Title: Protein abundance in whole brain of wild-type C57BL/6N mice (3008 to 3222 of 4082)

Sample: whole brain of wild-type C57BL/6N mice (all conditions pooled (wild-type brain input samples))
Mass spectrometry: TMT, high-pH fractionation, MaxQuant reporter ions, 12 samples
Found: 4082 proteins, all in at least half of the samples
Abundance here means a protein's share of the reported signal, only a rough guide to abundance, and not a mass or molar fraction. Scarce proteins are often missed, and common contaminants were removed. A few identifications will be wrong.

Timm44: 20 ppm; Mon2: 19 ppm; Gfer: 19 ppm; Reps2: 19 ppm; Lysmd2: 19 ppm; Ccdc90b: 19 ppm; Rabggtb: 19 ppm; Gfus: 19 ppm; Ggh: 19 ppm; Esyt1: 19 ppm; Letmd1: 19 ppm; Upf3b: 19 ppm; Cmbl: 19 ppm; Gstz1: 19 ppm; Wnk2: 19 ppm; Ccdc127: 19 ppm; Prkaca: 19 ppm; Washc1: 19 ppm; Pik3r4: 19 ppm; Nedd4l: 19 ppm; Cnksr2: 19 ppm; Polr2a: 19 ppm; Sf3b5: 19 ppm; Gbp7: 19 ppm; Dhodh: 19 ppm; Cacnb1: 19 ppm; Ddt: 18 ppm; Htt: 18 ppm; Vps13c: 18 ppm.
Gosr1: 18 ppm; Slc24a2: 18 ppm; Man2c1: 18 ppm; Acbd5: 18 ppm; Fbxo41: 18 ppm; Tnfrsf21: 18 ppm; Galnt2: 18 ppm; Pip4p2: 18 ppm; Pam: 18 ppm; Fbxl15: 18 ppm; Stom: 18 ppm; Wdr48: 18 ppm; Trip10: 18 ppm; Rundc3a: 18 ppm; Cdk4: 18 ppm; Pmm1: 18 ppm; Gigyf2: 18 ppm; Kif21a: 18 ppm; Aldh1l2: 18 ppm; Ado: 18 ppm; Hsdl2: 18 ppm; Phip: 18 ppm; Luzp1: 18 ppm; Slc9a6: 18 ppm; Mrpl39: 18 ppm; Erlec1: 18 ppm; Slc6a17: 18 ppm; Cdkn2c: 17 ppm; Astn1: 17 ppm.
Ptprn: 17 ppm; Abhd16a: 17 ppm; Atg5: 17 ppm; Pggt1b: 17 ppm; Micall1: 17 ppm; Tmcc2: 17 ppm; Adgrl2: 17 ppm; Rpap2: 17 ppm; Fgb: 17 ppm; Wdr11: 17 ppm; Tbc1d10b: 17 ppm; Gapvd1: 17 ppm; Crb2: 17 ppm; Macrod2: 17 ppm; Htra2: 17 ppm; Gde1: 17 ppm; Gpat4/Gpat3: 17 ppm; Eif4ebp2: 17 ppm; Gm56451: 17 ppm; Rnf14: 17 ppm; Chl1: 17 ppm; Mta1: 17 ppm; Rab4a: 17 ppm; Entpd5: 17 ppm; Pigs: 17 ppm; Sox2/Sox1/Sox21/…: 16 ppm; Sntb1: 16 ppm; Lamc1: 16 ppm; Sh2b1: 16 ppm.
Tcirg1: 16 ppm; Rab39b: 16 ppm; Papss1: 16 ppm; Gpsm1: 16 ppm; Rcc2: 16 ppm; Phkg1: 16 ppm; Ephx2: 16 ppm; Plekhb1: 16 ppm; Tor1b: 16 ppm; Borcs6: 16 ppm; Ubqln1: 16 ppm; Dip2b: 16 ppm; Mtmr6: 16 ppm; Ly6c1/Ly6c2: 16 ppm; Pzp: 16 ppm; Cx3cl1: 16 ppm; Chuk: 16 ppm; Sh3bp4: 16 ppm; Mrpl33: 16 ppm; Dennd10: 16 ppm; Scamp3: 15 ppm; Mtss1: 15 ppm; Larp4: 15 ppm; Dbr1: 15 ppm; Cfap36: 15 ppm; Hnrnph3: 15 ppm; Lysmd1: 15 ppm; Slk/Stk10: 15 ppm; Eif2ak2: 15 ppm.
Copz1: 15 ppm; Metap1: 15 ppm; Kirrel1: 15 ppm; Nagk: 15 ppm; Gnal: 15 ppm; Vps35l: 15 ppm; Cryzl1: 15 ppm; Pycr3: 15 ppm; Pianp: 15 ppm; Rnf11: 15 ppm; Appl2: 15 ppm; Ppp4c: 15 ppm; Adrm1: 15 ppm; Ate1: 15 ppm; Mrps34: 15 ppm; Rraga/Rragb: 15 ppm; Gucy1b1: 15 ppm; Tnpo2: 15 ppm; Grm5: 15 ppm; Ccdc88a: 15 ppm; Ptrh2: 15 ppm; Adissp: 15 ppm; Pcp4l1: 15 ppm; Dync1i1: 15 ppm; Prph: 15 ppm; Adap1: 15 ppm; Trim32: 15 ppm; Snx30: 15 ppm; Fam114a2: 15 ppm.
Tfrc: 15 ppm; Fgg: 14 ppm; Jam3: 14 ppm; Hsdl1: 14 ppm; Spire1: 14 ppm; Hspbp1: 14 ppm; Nme7: 14 ppm; Dnajc24: 14 ppm; Prepl: 14 ppm; Lars2: 14 ppm; Siae: 14 ppm; Grn: 14 ppm; Clvs2: 14 ppm; Hscb: 14 ppm; Nudt16: 14 ppm; Acot13: 14 ppm; Strip1: 14 ppm; Ada: 14 ppm; Gng12: 14 ppm; Ppp6r1: 14 ppm; Nlrx1: 14 ppm; Dnajc9: 14 ppm; Tmem9: 14 ppm; Slc39a7: 14 ppm; Btf3: 14 ppm; Btbd17: 14 ppm; Slc30a3: 14 ppm; Scrg1: 14 ppm; Chmp3: 14 ppm.
Ggact: 14 ppm; Sash1: 14 ppm; Them4: 14 ppm; Pdk1: 14 ppm; Nup160: 14 ppm; Hnmt: 14 ppm; Lrrc58: 14 ppm; Ppp1r12b: 14 ppm; Dab2ip: 13 ppm; Cxadr: 13 ppm; Slc25a46: 13 ppm; Znf428: 13 ppm; Acad10: 13 ppm; Bri3bp: 13 ppm; Dip2a: 13 ppm; Rasa1: 13 ppm; Slc12a9: 13 ppm; Mrpl15: 13 ppm; Ciao2b: 13 ppm; Dpcd: 13 ppm; Sdhc: 13 ppm; Eif5b: 13 ppm; S100a9: 13 ppm; Gbf1: 13 ppm; Paox: 13 ppm; Tbc1d9b: 13 ppm; Srp19: 13 ppm; Copg2: 13 ppm; Plppr4: 13 ppm.
Inpp4a: 13 ppm; Map2k6: 13 ppm; Stau1: 13 ppm; Rragc: 13 ppm; Arl2: 13 ppm; Scyl2: 13 ppm; Nrip2: 13 ppm; Baz1b: 13 ppm; Brinp1: 13 ppm; Tmem30a: 13 ppm; Nck1: 13 ppm; Sh3bp1: 13 ppm.